# Proximity partners of C-terminally miniTurbo-tagged ULK1 in human cells

ULK1 is the serine/threonine kinase at the core of the complex that starts autophagy, together with ATG13, ATG101 and FIP200 (RB1CC1). Here ULK1 was fused at its C-terminus to HA-tagged miniTurbo, a biotin ligase that biotinylates proteins close to it in living cells. Biotinylated proteins were then captured and compared by SILAC with those labelled by an HA-miniTurbo-GFP control expressed in the same kind of cells.

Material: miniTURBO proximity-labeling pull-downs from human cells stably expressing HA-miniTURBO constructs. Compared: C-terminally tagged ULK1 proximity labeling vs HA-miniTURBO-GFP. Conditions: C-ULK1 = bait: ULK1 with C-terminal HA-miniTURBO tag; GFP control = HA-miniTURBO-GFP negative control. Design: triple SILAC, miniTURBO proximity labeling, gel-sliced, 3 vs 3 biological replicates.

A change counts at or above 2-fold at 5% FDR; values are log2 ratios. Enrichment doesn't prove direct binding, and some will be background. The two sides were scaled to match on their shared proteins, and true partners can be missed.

Of 3153 proteins compared, 46 were enriched.

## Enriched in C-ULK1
* ULK1, Serine/threonine-protein kinase ULK1	+4.8, 3/3 agree
* CHUK, Inhibitor of nuclear factor kappa-B kinase subunit alpha	+3.1, 3/3 agree
* ATG101, Autophagy-related protein 101	+3.0, 3/3 agree
* ATG13, Autophagy-related protein 13	+2.8, 3/3 agree
* PCM1, Pericentriolar material 1 protein	+2.7, 3/3 agree
* TTC1, Tetratricopeptide repeat protein 1	+2.6, 3/3 agree
* RPAP3, RNA polymerase II-associated protein 3	+2.5, 3/3 agree
* CRYBG1, Beta/gamma crystallin domain-containing protein 1	+2.4, 3/3 agree
* PIH1D1, PIH1 domain-containing protein 1	+2.3, 3/3 agree
* PRRC2A, Protein PRRC2A	+2.2, 3/3 agree
* STIL, SCL-interrupting locus protein	+2.2, 3/3 agree
* TNRC6B, Trinucleotide repeat-containing gene 6B protein	+2.1, 3/3 agree
* HAUS6, HAUS augmin-like complex subunit 6	+2.0, 3/3 agree
* RB1CC1, RB1-inducible coiled-coil protein 1	+1.9, 3/3 agree
* EDC3, Enhancer of mRNA-decapping protein 3	+1.9, 3/3 agree
* SPAG5, Sperm-associated antigen 5	+1.9, 3/3 agree
* PEX14, Peroxisomal membrane protein PEX14	+1.9, 3/3 agree
* WASHC2A, WASH complex subunit 2A	+1.8, 3/3 agree
* MARF1, Meiosis regulator and mRNA stability factor 1	+1.8, 3/3 agree
* RUSC2, AP-4 complex accessory subunit RUSC2	+1.8, 3/3 agree
* GIGYF2, GRB10-interacting GYF protein 2	+1.8, 3/3 agree
* TNRC6A, Trinucleotide repeat-containing gene 6A protein	+1.7, 3/3 agree
* TMOD3, Tropomodulin-3	+1.7, 3/3 agree
* CEP170, Centrosomal protein of 170 kDa	+1.7, 3/3 agree
* PEX5, Peroxisomal targeting signal 1 receptor	+1.6, 3/3 agree
* CEP350, Centrosome-associated protein 350	+1.5, 3/3 agree
* ALMS1, Centrosome-associated protein ALMS1	+1.5, 3/3 agree
* AGFG1, Arf-GAP domain and FG repeat-containing protein 1	+1.5, 3/3 agree
* PPP6R1, Serine/threonine-protein phosphatase 6 regulatory subunit 1	+1.4, 3/3 agree
* UBAP2, Ubiquitin-associated protein 2	+1.4, 3/3 agree
* UBAP2L, Ubiquitin-associated protein 2-like	+1.4, 3/3 agree
* CEP97, Centrosomal protein of 97 kDa	+1.4, 3/3 agree
* KIAA1671, Uncharacterized protein KIAA1671	+1.4, 3/3 agree
* SYNRG, Synergin gamma	+1.4, 3/3 agree
* PRRC2C, Protein PRRC2C	+1.4, 3/3 agree
* CYLD, Ubiquitin carboxyl-terminal hydrolase CYLD	+1.3, 3/3 agree
* SHTN1, Shootin-1	+1.3, 3/3 agree
* CEP192, Centrosomal protein of 192 kDa	+1.2, 3/3 agree
* TJP1, Tight junction protein 1	+1.2, 3/3 agree
* PIK3C2A, Phosphatidylinositol 4-phosphate 3-kinase C2 domain-containing subunit alpha	+1.1, 3/3 agree
* UPF1, Regulator of nonsense transcripts 1	+1.1, 3/3 agree
* TNKS1BP1, 182 kDa tankyrase-1-binding protein	+1.1, 3/3 agree
* SPART, Spartin	+1.1, 3/3 agree
* DVL2, Segment polarity protein dishevelled homolog DVL-2	+1.0, 3/3 agree
* MAP4, Microtubule-associated protein 4	+1.0, 3/3 agree
* SYTL4, Synaptotagmin-like protein 4	+1.0, 3/3 agree

Besides the bait itself, the other core members of the autophagy-initiation complex (ATG13, ATG101 and RB1CC1) are enriched. Other groups stand out: the R2TP co-chaperone components RPAP3 and PIH1D1 with TTC1, centrosome and centriolar-satellite proteins (PCM1, CEP170, CEP350, ALMS1, HAUS6, STIL), and the mRNA-silencing factors TNRC6A, TNRC6B, GIGYF2 and EDC3. Proximity labelling reports neighbours of an overexpressed bait, not necessarily direct binding partners.